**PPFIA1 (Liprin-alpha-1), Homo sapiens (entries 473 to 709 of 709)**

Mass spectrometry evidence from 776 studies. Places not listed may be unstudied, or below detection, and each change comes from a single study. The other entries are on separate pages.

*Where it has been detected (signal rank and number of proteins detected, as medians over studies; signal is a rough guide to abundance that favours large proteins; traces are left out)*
medulloblastoma  rank 4300 of 7700 (2 studies, 3900 to 4800)
jejunal enteroids  rank 4000 of 6700 (1 study)
choroid plexus organoids  rank 3900 of 6300 (1 study)
A549-ACE2 cells (Homo sapiens with Severe acute respiratory syndrome-related coronavirus)  rank 3700 of 5700 (1 study)
DAOY cells  rank 4100 of 7000 (1 study)
white matter  rank 4100 of 6900 (1 study)
left ventricle  rank 4100 of 6700 (2 studies, 3900 to 4200)
aortic endothelial cells  rank 4600 of 8600 (1 study)
HUVEC  rank 4100 of 6500 (5 studies, 3000 to 4800)
A2780 cells  rank 4300 of 7300 (3 studies, 2300 to 4800)
differentiated neural progenitor cells  rank 4000 of 5900 (1 study)
MV4-11 cells  rank 4300 of 7000 (4 studies, 3400 to 4700)
iPSC-derived endothelial cells  rank 4200 of 6700 (1 study)
pluripotent stem cells  rank 3900 of 5600 (1 study)
prostate cancer organoids  rank 4400 of 7100 (1 study)
liver metastasis  rank 4400 of 7000 (1 study)
hippocampal graft (Homo sapiens with Mus musculus)  rank 5000 of 7600 (1 study)
mobilized peripheral blood CD34+ cells  rank 5400 of 8300 (1 study)

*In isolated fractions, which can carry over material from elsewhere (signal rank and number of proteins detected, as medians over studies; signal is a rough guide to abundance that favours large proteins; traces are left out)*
Huh7 cells, cytoplasm  rank 550 of 5700 (1 study)
HEK293T cells, extracellular vesicles  rank 530 of 4200 (1 study)
LAPC-4 cells, extracellular vesicles  rank 670 of 5600 (1 study)
Jurkat cells, extracellular vesicles  rank 980 of 4600 (1 study)
HEK293T cells, microsomes  rank 1200 of 6400 (1 study)
U2OS cells, mitochondrial membranes  rank 990 of 3600 (1 study)
fibroblasts, organelles (Homo sapiens with Murine respirovirus)  rank 1400 of 6700 (1 study)
iPSC-derived astrocytes, extracellular vesicles  rank 1000 of 3600 (1 study)
fibroblasts, organelles  rank 1500 of 6700 (1 study)
Huh7 cells, nucleus  rank 1200 of 4200 (1 study)
fibroblasts, nucleus  rank 1600 of 6600 (1 study)
fibroblasts, nucleus (Homo sapiens with Murine respirovirus)  rank 1600 of 6600 (1 study)
engineered vascular tissue, ECM-enriched extract (guanidine)  rank 2000 of 7800 (1 study)
glioblastoma cells, mitochondria-associated membranes  rank 2200 of 7500 (1 study)
engineered vascular tissue, soluble extract  rank 2400 of 8100 (1 study)

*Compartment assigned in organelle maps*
nucleus (UniProt gives cytoplasm and cell cortex)  U2OS cells, CFBE41o- cells
cytosol, including cytoskeleton  HCC827 cells, NCI-H322 cells

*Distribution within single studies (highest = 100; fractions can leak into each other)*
esophagus cancer cell lines 100, upper aerodigestive tract cancer cell lines 43, thyroid cancer cells 37, pleura cancer cell lines 35, down to haematopoietic and lymphoid cancer cell lines 20
HCC1954 cells 100, HCC1187 cells 71, SK-BR-3 cells 63, MCF7 cells 63, down to BT-549 cells 48
HCC1143 cells 100, MCF7 cells 61, HCC1419 cells 61, HCC38 cells 57, down to MDA-MB-157 cells 41
MDA-MB-453 cells 100, HCC1599 cells 82, MDA-MB-468 cells 73, HCC1937 cells 71, down to HCC2157 cells 36
hepatic stellate cells 100, liver sinusoidal endothelial cells 40, hepatocytes 20, Kupffer cells 7
KG-1a cells 100, OCI-AML3 cells 93, MM6 cells 82, Mono-Mac-6 cells 80, down to THP-1 cells 28
G-361 cells 100, SK-MEL-3 cells 65, A375 cells 58, SK-MEL-1 cells 56, down to RPMI-7951 cells 25
COR-L24 cells 100, TT cells 94, SU.86.86 cells 59, KYSE-270 cells 35
SNU-387 cells 100, Hep3B cells 42, Huh7 cells 28, HLE cells 27, down to HuH-6 cells 14
A431 cells 100, SK-MEL-2 cells 80, NCI-H1975 cells 58, LPS141 cells 45, down to BLM cells 15
AsPC-1 cells 100, SW1990 cells 62, HPAC cells 44, PANC-1 cells 43, down to Panc 10.05 cells 39
SNU-387 cells 100, Hep3B cells 43, Huh7 cells 29, HLE cells 27, down to Huh-6 cells 15
ES-2 cells 100, A2780 cells 61, CaOV3 cells 56, JHOC-5 cells 56, down to NIH:OVCAR-3 cells 43
fractions of HEK293T cells: whole 100, microsomes 74, REEP5-positive ER membrane vesicles 48
fractions of HEK293T cells: SEC61b-positive ER membrane vesicles 100, whole 62, microsomes 56

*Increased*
MDM2 knockout vs non-targeting control, both infected with SARS-CoV-2 [human A549 lung adenocarcinoma cells expressing ACE2 and H2B-mRFP, infected with SARS-CoV-2]: 1.6x (n=4)
osteogenic induction for 14 days vs growth medium (day 0), mock control cells [human ASC/TERT1 adipose-derived mesenchymal stem cells carrying an empty vector]: 1.5x (n=3)
osteogenic induction for 14 days vs growth medium (day 0), control shRNA cells [human ASC/TERT1 adipose-derived mesenchymal stem cells carrying a control shRNA vector]: 1.5x (n=3)
20 µM E2 vs untreated [human BT474 breast cancer cells]: 2.1x (n=4)
SARS-CoV-2 infection (24 h) vs mock [human Calu-3 cells]: 1.4x (n=3)
TSPAN2 overexpression vs CD63 overexpression [extracellular vesicles from human HEK-293T cells]: 1.6x (n=3)
induced hepatocytes vs iPSCs, both control [induced hepatocytes differentiated from human iPSCs in culture vs human induced pluripotent stem cells]: 1.5x (n=5)
day 7 of neuronal differentiation vs undifferentiated iPSCs [human KOLF2.1J iPSCs differentiated into neurons in culture]: 2x (n=5)
day 10 of neuronal differentiation vs undifferentiated iPSCs [human KOLF2.1J iPSCs differentiated into neurons in culture]: 3x (n=5)
day 14 of neuronal differentiation vs undifferentiated iPSCs [human KOLF2.1J iPSCs differentiated into neurons in culture]: 3.7x (n=5)
day 21 of neuronal differentiation vs undifferentiated iPSCs [human KOLF2.1J iPSCs differentiated into neurons in culture]: 4.5x (n=5)
day 28 of neuronal differentiation vs undifferentiated iPSCs [human KOLF2.1J iPSCs differentiated into neurons in culture]: 5.1x (n=5)
day 4 of differentiation vs day 0 iPSCs [human Ff-I01 iPSCs differentiated into hepatocyte-like cells in 2D culture]: 1.8x (n=2)
day 9 of differentiation vs day 0 iPSCs [human Ff-I01 iPSCs differentiated into hepatocyte-like cells in 2D culture]: 1.6x (n=3)
day 11 of differentiation vs day 0 iPSCs [human Ff-I01 iPSCs differentiated into hepatocyte-like cells in 2D culture]: 1.3x (n=3)
day 13 of differentiation vs day 0 iPSCs [human Ff-I01 iPSCs differentiated into hepatocyte-like cells in 2D culture]: 1.4x (n=3)
differentiation day 3 (72 h) vs proliferating myoblasts (day -1) [immortalized human KM155C25 skeletal muscle satellite cells]: 1.3x (n=3)
differentiation day 4 (96 h) vs proliferating myoblasts (day -1) [immortalized human KM155C25 skeletal muscle satellite cells]: 1.4x (n=3)
hepatocellular carcinoma tumor vs adjacent non-tumor tissue [liver tissue from patients with hepatocellular carcinoma]: 2.1x (n=124)
day 15 of differentiation vs day 0, wild type [human LUHMES cells differentiated towards neurons in culture]: 3.6x (n=3)
PC3 prostate cancer cells vs benign RWPE-1 cells, both in MEM [human PC3 prostate cancer cells vs human RWPE-1 benign prostate epithelial cells]: 1.5x (n=3)
day 8 vs day 0 of neuronal induction, 2D culture [human ReNcell neural stem cells differentiated into neurons]: 1.5x (n=2)
retinoic acid (7 days) vs vehicle [human SH-SY5Y neuroblastoma cells]: 1.6x (n=3)
2 days after wounding vs 1 day after wounding [full-thickness skin biopsies from leg wounds of healthy older adults]: 2x (n=14)
7 days after wounding vs 1 day after wounding [full-thickness skin biopsies from leg wounds of healthy older adults]: 1.3x (n=14)
H2O2 (5 min) vs untreated [chromatin fraction of human U2OS cells]: 1.5x (n=4)
aging vs control [human WI-38 fibroblast cells]: 1.3x

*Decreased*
thalidomide-degrader-resistant vs parental [human A1847 ovarian cancer cells]: 1.8x (n=4)
TGS1 knockdown vs control shRNA [human acute myeloid leukaemia cells]: 2x (n=3)
adipogenic differentiation (14 days) vs undifferentiated [human bone marrow-derived mesenchymal stromal cells expanded in culture]: 3.3x (n=5)
cortical organoids (IDMA medium) vs undifferentiated iPSCs [10-week cortical organoids differentiated from human induced pluripotent stem cells vs human induced pluripotent stem cells (UCLiOO017-A-1 line)]: 2.1x (n=3)
cortical organoids (BrainPhys medium) vs undifferentiated iPSCs [10-week cortical organoids differentiated from human induced pluripotent stem cells vs human induced pluripotent stem cells (UCLiOO017-A-1 line)]: 3.2x (n=3)
cysteine-free medium vs complete medium (24 h) [human HEK293T cells]: 1.5x (n=4)
MG132 vs DMSO in cysteine-free medium [human HEK293T cells]: 1.8x (n=4)
PNPLA3-I148M vs wild-type PNPLA3 [human Hep3B hepatoma cells with endogenous PNPLA3 (HiBiT-tagged)]: 1.3x (n=8)
day 14 of neuronal induction vs undifferentiated iPSCs [human iPSC-derived cells carrying doxycycline-inducible NGN2, cultured feeder-free]: 1.5x (n=3)
JC polyomavirus infection (day 14) vs mock infection [small extracellular vesicles from the supernatant of human iPSC-derived astrocytes]: 1.7x (n=4)
JC polyomavirus infection (day 21) vs mock infection [small extracellular vesicles from the supernatant of human iPSC-derived astrocytes]: 1.7x (n=4)
JC polyomavirus infection (day 28) vs mock infection [small extracellular vesicles from the supernatant of human iPSC-derived astrocytes]: 2.1x (n=4)
day 1 vs day 0 of doxycycline-induced NGN3 differentiation [human NGN3-inducible iPSC-derived neurons (NGN3m line) differentiated in culture]: 1.6x (n=3)
chronic BRAF-inhibitor resistant vs parental, both DMSO-treated [human K029A melanoma cells]: 1.5x (n=3)
co-culture with neural progenitor cells vs spheroids alone [human MCF-7 breast cancer cells FACS-sorted from 3D spheroids]: 1.5x (n=4)
doxycycline-induced EWSR1-FLI1 knockdown vs untreated [human POE Ewing sarcoma cells with doxycycline-inducible EWSR1-FLI1 shRNA]: 1.5x (n=3)
Semliki Forest virus infection vs mock [human THP-1 cells]: 2.2x (n=4)

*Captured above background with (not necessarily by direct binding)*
CAR-BirA BioID vs control construct [streptavidin pull-downs from human 16HBE bronchial epithelial cells]: 430x (n=4)
wild-type KRAS PhastID pull-down vs no-bait control [PhastID proximity-labeling streptavidin pull-downs from human A549 cells]: 110x (n=3)
KRAS G12C PhastID pull-down vs no-bait control [PhastID proximity-labeling streptavidin pull-downs from human A549 cells]: 110x (n=3)
KRAS G12D PhastID pull-down vs no-bait control [PhastID proximity-labeling streptavidin pull-downs from human A549 cells]: 110x (n=3)
KRAS G12V PhastID pull-down vs no-bait control [PhastID proximity-labeling streptavidin pull-downs from human A549 cells]: 72x (n=3)
CD9-TurboID vs cytosolic TurboID, 30 min biotin [streptavidin pull-downs of biotinylated proteins from CD9-knockout human A549 lung epithelial cells]: 17x (n=3)
CD9-TurboID vs cytosolic TurboID, 60 min biotin [streptavidin pull-downs of biotinylated proteins from CD9-knockout human A549 lung epithelial cells]: 12x (n=3)
DHX15 pull-down vs control IgG [immunoprecipitates from cultured human cells carrying a control Renilla sgRNA]: 2.9x (n=3)
LNA phosphorothioate SSO pull-down vs beads alone [streptavidin bead pull-downs from lysates of differentiated human KM571 muscle cells]: quantified only in LNA SSO (n=3)
2'MOE phosphorothioate SSO pull-down vs beads alone [streptavidin bead pull-downs from lysates of differentiated human KM571 muscle cells]: quantified only in 2'MOE SSO (n=3)
tcDNA phosphorothioate SSO pull-down vs beads alone [streptavidin bead pull-downs from lysates of differentiated human KM571 muscle cells]: quantified only in tcDNA SSO (n=3)
tcDNA TSB-C1 pull-down vs beads alone [streptavidin bead pull-downs from lysates of differentiated human KM571 muscle cells]: quantified only in tcDNA TSB-C1 (n=3)
tcDNA TSB-T3 pull-down vs beads alone [streptavidin bead pull-downs from lysates of differentiated human KM571 muscle cells]: quantified only in tcDNA TSB-T3 (n=3)
Kir2.1 wild-type BioID vs transmembrane control BioID [BirA*-FLAG bait BioID streptavidin pull-downs from human Flp-In T-REx 293 cells]: quantified only in Kir2.1 WT (n=3)
PLPBP co-immunoprecipitation vs control IgG [co-immunoprecipitations from human HEK293 cells]: quantified only in PLPBP IP (n=4)
EPHB6-BirA*-FLAG pull-down vs YFP-BirA*-FLAG control [streptavidin pull-downs from human Flp-In T-REx HEK293 cells expressing BirA* fusion proteins, treated with tetracycline and biotin]: quantified only in EPHB6 bait (n=3)
GFP-NRBP1 pull-down vs wild-type cells (no GFP), both treated with 0.5 M sorbitol for 30 min [anti-GFP pull-downs from human HEK293 cells]: 2.2x (n=5, technical repeats)
BirA*-CoREST1 pull-down vs BirA*-NLS [streptavidin pull-downs from human HEK293T cells transiently expressing BirA* fusion proteins]: 2.4x (n=3)
BirA*-PHF21A pull-down vs BirA*-NLS [streptavidin pull-downs from human HEK293T cells transiently expressing BirA* fusion proteins]: 3.8x (n=3)
miniTurbo-CSNK1G1 (30 min biotin) vs miniTurbo-V5 alone (60 min biotin) [streptavidin pull-downs from human HEK293T cells]: 22x (n=3)
miniTurbo-CSNK1G2 (30 min biotin) vs miniTurbo-V5 alone (60 min biotin) [streptavidin pull-downs from human HEK293T cells]: 12x (n=3)
miniTurbo-CSNK1G3 (30 min biotin) vs miniTurbo-V5 alone (60 min biotin) [streptavidin pull-downs from human HEK293T cells]: 18x (n=3)
APEX2-HspB2 with equimolar HspB3 vs APEX2-NLS control [streptavidin pull-downs of biotinylated proteins from human HEK293T cells]: 2.3x (n=2)
BioID1-LRRK2 pull-down vs BioID1 tag alone [BioID1 streptavidin pull-downs from human HEK293T cells]: 9.9x (n=8)
BioID2-LRRK2 pull-down vs BioID2 tag alone [BioID2 streptavidin pull-downs from human HEK293T cells]: 19x (n=9)
miniTurbo-LRRK2 pull-down vs miniTurbo tag alone [miniTurbo streptavidin pull-downs from human HEK293T cells]: 15x (n=8)
BBS6-GFP pull-down vs GFP alone [anti-GFP pull-downs from human HEK293T cells transfected with GFP constructs]: 2.4x (n=4)
EPHA2-BirA*-FLAG BioID vs YFP-BirA*-FLAG control [streptavidin pull-downs from human HEK293 T-REx cells expressing BirA*-FLAG fusions, induced with tetracycline and treated with biotin]: quantified only in EPHA2 BioID (n=3)
GFP-WDFY2 pull-down vs GFP alone [GFP-Trap pull-downs from human hTERT-RPE1 cells stably expressing GFP-WDFY2 vs GFP-Trap pull-downs from human hTERT-RPE1 cells stably expressing GFP]: quantified only in GFP-WDFY2 (n=3)
anti-DCAF1 pull-down vs IgG pull-down, VPR08 (300)-treated cells [immunoprecipitates from human JJN3 myeloma cells]: 2.1x (n=3)
FLAG-GFP PPP2R1A pull-down vs FLAG-GFP alone [FLAG-GFP tandem affinity purifications from human MCF10A cells]: quantified only in MCF10A PPP2R1A (n=3)
WSC tandem affinity purification vs control purification [FLAG-PC tandem affinity purifications from human MCF10A cells expressing FLAG-GFP PPP2R1A]: quantified only in WSC purification (n=2)
FLAG-GFP PPP2R1A pull-down vs FLAG-GFP alone [FLAG-GFP tandem affinity purifications from human MDA-MB-231 cells]: quantified only in MDA PPP2R1A (n=3)
TYK2-TurboID vs TurboID-GFP-NES, both with IFN-α2 for 20 min [streptavidin pull-downs of biotinylated proteins from human MRC-5/hTERT lung fibroblasts expressing TurboID fusions]: 43x (n=3)
TYK2-TurboID vs TurboID-GFP-NES, both with IFN-α2 for 120 min [streptavidin pull-downs of biotinylated proteins from human MRC-5/hTERT lung fibroblasts expressing TurboID fusions]: 15x (n=3)
miniTurbo-mCherry-p62 proximity labelling vs mCherry-p62 without miniTurbo [streptavidin pull-downs of biotinylated proteins from human RPE1 cells stably expressing mCherry-p62]: 2.1x (n=4)

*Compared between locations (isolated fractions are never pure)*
late vs early endosomes, infected without amphotericin B [Homo sapiens A549 cells]: 1.7x lower (n=3)
nucleus vs cytosol, resting cells [Homo sapiens CD4+ T cells]: 2.9x lower (n=3)
membrane/organelle fraction vs cytosol, resting cells [Homo sapiens CD4+ T cells]: 2x lower (n=3)
nuclear fraction vs cytoplasmic fraction [Homo sapiens HEK293F cells]: 1.7x higher (n=4)
microsomes vs cell lysate [human HEK293T cells expressing cleavable epitope-tagged REEP5]: 1.4x lower (n=3)
hepatic stellate cells vs hepatocytes [Homo sapiens]: 4.5x higher (n=3)
HT-29 cells vs iPSCs [Homo sapiens]: 1.4x higher (n=3)
30,000 g pellet vs 10,000 g pellet [extracellular vesicles from conditioned medium of human Jurkat cells]: 1.5x higher (n=3)
100,000 g pellet vs 10,000 g pellet [extracellular vesicles from conditioned medium of human Jurkat cells]: 1.9x higher (n=3)
liver sinusoidal endothelial cells vs hepatocytes [Homo sapiens]: 2x higher (n=3)
MoVes vs small EVs [extracellular vesicles from human MDA-MB-231 breast cancer cells]: 2x higher (n=3)
nucleus vs cytosol [human neural stem cells]: 1.8x higher (n=4)
small extracellular vesicles vs cell lysate [human SW480 colorectal cancer cells]: quantified only in SW480 sEV (n=3)
large extracellular vesicles vs cell lysate [human SW480 colorectal cancer cells]: quantified only in SW480 lEV (n=3)
small extracellular vesicles vs cell lysate [human SW620 colorectal cancer cells]: quantified only in SW620 sEV (n=3)

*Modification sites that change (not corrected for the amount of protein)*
K236 acetylation (Q13136): HDAC3 knockout with catalytically inactive HDAC3 vs wild type [human HAP1 cells]: 1.7x higher (n=3)
S1156 phosphorylation (Q13136): 10% serum (10 min) vs untreated [human HaCaT cells]: 24x higher (n=4)
S1171 phosphorylation (Q13136): Salmonella infection (30 min) vs uninfected [human HCT116 cells]: 2.1x lower (n=3)
S1171 phosphorylation (Q13136): Salmonella infection for 2 h vs 30 min [human HCT116 cells]: 1.8x higher (n=3)
S1172 phosphorylation (Q13136): CRP-XL (10 µg/ml, 5 min) vs resting [washed blood platelets from healthy adult volunteers]: 2.1x lower (n=5)
S1172 phosphorylation (Q13136): 10% serum (10 min) vs untreated [human DLD-1 cells]: 1.5x lower (n=4)
S1172 phosphorylation (Q13136): 10% serum (10 min) vs untreated [human HaCaT cells]: 2.7x lower (n=4)
S1172 phosphorylation (Q13136): Salmonella infection (30 min) vs uninfected [human HCT116 cells]: 2.1x lower (n=3)
S1172 phosphorylation (Q13136): Salmonella infection for 2 h vs 30 min [human HCT116 cells]: 1.6x higher (n=3)
S1172 phosphorylation (Q13136): 14H SGK inhibitor vs DMSO, both with IGF1 [human HEK293 cells]: 1.8x lower (n=3)
S1172 phosphorylation (Q13136): 10% serum (10 min) vs untreated [human ML-1 cells]: 1.5x lower (n=4)
S1172 phosphorylation (Q13136): differentiated adipocytes (solvent) vs preadipocytes [differentiated human SGBS adipocytes at day 12 vs human SGBS preadipocytes]: quantified only in preadipocytes (n=4)
S1172 phosphorylation (Q13136): LB-100 (4 µM, 12 h) vs untreated [human SW-480 colorectal adenocarcinoma cells]: 1.7x higher (n=4)
S1174 phosphorylation (Q13136): CRP-XL (10 µg/ml, 5 min) vs resting [washed blood platelets from healthy adult volunteers]: 1.9x lower (n=5)
S150 phosphorylation (Q13136): 10% serum (10 min) vs untreated [human DLD-1 cells]: 2.6x higher (n=4)
S150 phosphorylation (Q13136): DYRK1B-SFB overexpression (doxycycline, 36 h) vs DYRK1B control line [human RPE1 epithelial cells]: 4.9x higher (n=2)
S150 phosphorylation (Q13136): DYRK1A(WT)-SFB overexpression vs parental [human RPE-1 retinal pigment epithelial cells]: 1.9x higher (n=4)
S150 phosphorylation (Q13136): kinase-dead DYRK1A(K188R)-SFB vs wild-type DYRK1A-SFB overexpression [human RPE-1 retinal pigment epithelial cells]: 2.6x lower (n=4)
S238 phosphorylation (Q13136): cisplatin for 24 h vs untreated, V5-CT45 cells [human OVCAR5 ovarian cancer cells]: 1.6x higher (n=4)
S238 phosphorylation (Q13136): brigatinib (2.5 µM, 24 h) vs untreated [human OVCAR-8 ovarian cancer cells]: 1.6x lower (n=3)
S239 phosphorylation (Q13136): monkeypox virus infection (24 h) vs mock [human foreskin fibroblast HFF-1 cells]: 4.9x lower (n=5)
S239 phosphorylation (Q13136): MRTX1257 (24 h) vs DMSO [human SW837 colorectal cancer cells]: 1.5x higher (n=4)
S239 phosphorylation (Q13136): MRTX1257 (72 h) vs DMSO [human SW837 colorectal cancer cells]: 1.6x higher (n=4)
S242 phosphorylation (Q13136): SARS-CoV-2 infection (24 h) vs mock [human A549-ACE2 cells]: 8x lower (n=3)
S242 phosphorylation (Q13136): monkeypox virus infection (24 h) vs mock [human foreskin fibroblast HFF-1 cells]: 2x lower (n=5)
S242 phosphorylation (Q13136): cisplatin for 24 h vs untreated, V5 control cells [human OVCAR5 ovarian cancer cells]: 3.2x higher (n=4)
S242 phosphorylation (Q13136): ZNF217 knockout vs wild type [human RC-K8 lymphoma cell clones]: 1.9x lower (n=4)
S242 phosphorylation (Q13136): USP7 inhibitor (2 h) vs untreated [human retinal pigment epithelial cells]: 1.5x lower (n=3)
S242 phosphorylation (Q13136): USP7 inhibitor (4 h) vs untreated [human retinal pigment epithelial cells]: 1.4x lower (n=2)
S242 phosphorylation (Q13136): 4 days vs 0 min of differentiation [human pluripotent stem cells differentiating into cerebral organoids]: 1.6x higher (n=4)
S242 phosphorylation (Q13136): 8 days vs 0 min of differentiation [human pluripotent stem cells differentiating into cerebral organoids]: 1.6x higher (n=4)
S242 phosphorylation (Q13136): additional 10% serum (10 min) vs untreated [human SU-DHL-4 cells]: 6.9x higher (n=4)
S242 phosphorylation (Q13136): MRTX1257 (72 h) vs DMSO [human SW837 colorectal cancer cells]: 1.4x higher (n=4)
S244 phosphorylation (Q13136): cisplatin for 24 h vs untreated, V5-CT45 cells [human OVCAR5 ovarian cancer cells]: 2.7x higher (n=4)
S244 phosphorylation (Q13136): brigatinib (2.5 µM, 24 h) vs untreated [human OVCAR-8 ovarian cancer cells]: 1.6x lower (n=3)
S244 phosphorylation (Q13136): USP7 inhibitor (2 h) vs untreated [human retinal pigment epithelial cells]: 1.5x lower (n=3)
S244 phosphorylation (Q13136): USP7 inhibitor (4 h) vs untreated [human retinal pigment epithelial cells]: 1.4x lower (n=2)
S275 phosphorylation (Q13136): lapatinib (24 h) vs DMSO [human OE19 oesophageal adenocarcinoma cells]: 3.8x lower (n=3)
S520 phosphorylation (Q13136): 10% serum (10 min) vs untreated [human cardiac myocytes (HCM) in culture]: 4.9x higher (n=4)
S520 phosphorylation (Q13136): 10% serum (10 min) vs untreated [human ML-1 cells]: 4.9x higher (n=4)
S530 phosphorylation (Q13136): 10% serum (10 min) vs untreated [human ML-1 cells]: 1.6x higher (n=4)
S666 phosphorylation (Q13136): 10% serum (10 min) vs untreated [human cardiac myocytes (HCM) in culture]: 2.2x higher (n=4)
S666 phosphorylation (Q13136): MRTX1257 (72 h) vs DMSO [human NCI-H358 lung cancer cells]: 1.4x higher (n=4)
S666 phosphorylation (Q13136): lapatinib (24 h) vs DMSO [human OE19 oesophageal adenocarcinoma cells]: 1.6x higher (n=3)
S666 phosphorylation (Q13136): hypertonic shock for 5 min vs untreated control [human WTC11 induced pluripotent stem cells in pluripotency medium]: 2.9x lower (n=4)
S668 phosphorylation (Q13136): hypoxia and glucose deprivation vs normoxia and glucose-replete [human 5637 bladder cancer cells]: 1.7x higher (n=3)
S668 phosphorylation (Q13136): HBSS starvation (1 h) vs fed DMEM [human A549 cells]: 1.8x lower (n=6)
S668 phosphorylation (Q13136): 10% serum (10 min) vs untreated [human cardiac myocytes (HCM) in culture]: 2.5x lower (n=4)
S668 phosphorylation (Q13136): activation for 18 h vs unstimulated [human Jurkat T cells]: 2x lower (n=3)
S668 phosphorylation (Q13136): 10% serum (10 min) vs untreated [human ML-1 cells]: 2.1x lower (n=4)
S668 phosphorylation (Q13136): brigatinib (2.5 µM, 1 h) vs untreated [human OVCAR-8 ovarian cancer cells]: 1.8x lower (n=3)
S668 phosphorylation (Q13136): brigatinib (2.5 µM, 24 h) vs untreated [human OVCAR-8 ovarian cancer cells]: 1.9x lower (n=3)
S668 phosphorylation (Q13136): USP7 inhibitor (2 h) vs untreated [human retinal pigment epithelial cells]: 1.3x higher (n=3)
S668 phosphorylation (Q13136): USP7 inhibitor (4 h) vs untreated [human retinal pigment epithelial cells]: 1.7x higher (n=2)
S668 phosphorylation (Q13136): okadaic acid vs untreated [human retinal pigment epithelial cells]: 3.9x higher (n=3)
S668 phosphorylation (Q13136): DYRK1A(WT)-SFB overexpression vs parental [human RPE-1 retinal pigment epithelial cells]: 2.5x higher (n=4)
S668 phosphorylation (Q13136): kinase-dead DYRK1A(K188R)-SFB vs wild-type DYRK1A-SFB overexpression [human RPE-1 retinal pigment epithelial cells]: 2.6x lower (n=4)
S668 phosphorylation (Q13136): 2 µM rosiglitazone vs solvent control [differentiated human SGBS adipocytes at day 12]: quantified only in solvent (n=4)
S668 phosphorylation (Q13136): differentiated adipocytes (solvent) vs preadipocytes [differentiated human SGBS adipocytes at day 12 vs human SGBS preadipocytes]: 5.4x higher (n=4)
S708 phosphorylation (Q13136): MRTX1257 (24 h) vs DMSO [human NCI-H358 lung cancer cells]: 1.5x lower (n=4)
S708 phosphorylation (Q13136): MRTX1257 (24 h) vs DMSO [human MIA PaCa-2 pancreatic cancer cells]: 1.7x lower (n=4)
S708 phosphorylation (Q13136): vvDD-IL2 vaccinia virus infection vs mock [human PANC-1 pancreatic carcinoma cells]: 2x lower (n=4)
S708 phosphorylation (Q13136): copanlisib (24 h) vs vehicle control (24 h) [human pancreatic ductal adenocarcinoma cells]: 1.7x lower (n=3)
S708 phosphorylation (Q13136): copanlisib plus subasumstat (24 h) vs vehicle control (24 h) [human pancreatic ductal adenocarcinoma cells]: 2x lower (n=3)
S708 phosphorylation (Q13136): okadaic acid vs untreated [human retinal pigment epithelial cells]: 1.4x higher (n=3)
S741 phosphorylation (Q13136): 10% serum (10 min) vs untreated [human cardiac myocytes (HCM) in culture]: 2.1x lower (n=4)
S741 phosphorylation (Q13136): 10% serum (10 min) vs untreated [human DLD-1 cells]: 4.5x lower (n=4)
S744 phosphorylation (Q13136): cisplatin for 24 h vs untreated, V5 control cells [human OVCAR5 ovarian cancer cells]: 2.1x higher (n=4)
S744 phosphorylation (Q13136): cisplatin for 24 h vs untreated, V5-CT45 cells [human OVCAR5 ovarian cancer cells]: 2.5x higher (n=4)
S745 phosphorylation (Q13136): kinase-dead DYRK1A(K188R)-SFB vs wild-type DYRK1A-SFB overexpression [human RPE-1 retinal pigment epithelial cells]: 1.3x lower (n=4)
S763 phosphorylation (Q13136): HBSS starvation (1 h) vs fed DMEM [human A549 cells]: 2x lower (n=6)
S763 phosphorylation (Q13136): CRP-XL (10 µg/ml, 5 min) vs resting [washed blood platelets from healthy adult volunteers]: 4.4x lower (n=5)
S763 phosphorylation (Q13136): 2 µM rosiglitazone vs solvent control [differentiated human SGBS adipocytes at day 12]: quantified only in rosiglitazone (n=4)
S763 phosphorylation (Q13136): differentiated adipocytes (solvent) vs preadipocytes [differentiated human SGBS adipocytes at day 12 vs human SGBS preadipocytes]: quantified only in preadipocytes (n=4)
S763 phosphorylation (Q13136): SCF (30 min) vs untreated [human skin-derived mast cells cultured from skin]: 2.8x lower (n=3)
S763 phosphorylation (Q13136): SCF (30 min) vs untreated [human skin-derived mast cells cultured from foreskin tissue]: 2.8x lower (n=3)
S763 phosphorylation (Q13136): LB-100 (4 µM, 12 h) vs untreated [human SW-480 colorectal adenocarcinoma cells]: 2.7x higher (n=4)
S773 phosphorylation (Q13136): 10% serum (10 min) vs untreated [human ML-1 cells]: 6.2x higher (n=4)
T1159 phosphorylation (Q13136): Prostetin (250 nM, 1 h) vs DMSO, both stimulated with bFGF [human D425 medulloblastoma cells]: 1.3x lower (n=3)
T1159 phosphorylation (Q13136): 10% serum (10 min) vs untreated [human HaCaT cells]: 1.6x higher (n=4)
T1159 phosphorylation (Q13136): FGF4 (1 h) vs untreated [human MCF-7 breast cancer cells]: 2.4x higher (n=3)
T1159 phosphorylation (Q13136): 8 days vs 0 min of differentiation [human pluripotent stem cells differentiating into cerebral organoids]: 1.5x higher (n=4)
T230 phosphorylation (Q13136): 10% serum (10 min) vs untreated [human cardiac myocytes (HCM) in culture]: 6.6x higher (n=4)
T450 phosphorylation (Q13136): brigatinib (2.5 µM, 1 h) vs untreated [human OVCAR-8 ovarian cancer cells]: 2.1x lower (n=3)
T572 phosphorylation (Q13136): hypoxia and glucose deprivation vs normoxia and glucose-replete [human 5637 bladder cancer cells]: 2.5x higher (n=3)
T572 phosphorylation (Q13136): 10% serum (10 min) vs untreated [human cardiac myocytes (HCM) in culture]: 3.6x higher (n=4)
T572 phosphorylation (Q13136): 2 µM rosiglitazone vs solvent control [differentiated human SGBS adipocytes at day 12]: 2.4x higher (n=4)
T572 phosphorylation (Q13136): 1 day vs 0 min of differentiation [human pluripotent stem cells differentiating into cerebral organoids]: 1.5x higher (n=4)
T572 phosphorylation (Q13136): 4 days vs 0 min of differentiation [human pluripotent stem cells differentiating into cerebral organoids]: 1.8x higher (n=4)
T572 phosphorylation (Q13136): 8 days vs 0 min of differentiation [human pluripotent stem cells differentiating into cerebral organoids]: 1.7x higher (n=4)
T761 phosphorylation (Q13136): differentiated adipocytes (solvent) vs preadipocytes [differentiated human SGBS adipocytes at day 12 vs human SGBS preadipocytes]: quantified only in preadipocytes (n=4)
T774 phosphorylation (Q13136): 10% serum (10 min) vs untreated [human ML-1 cells]: 12x higher (n=4)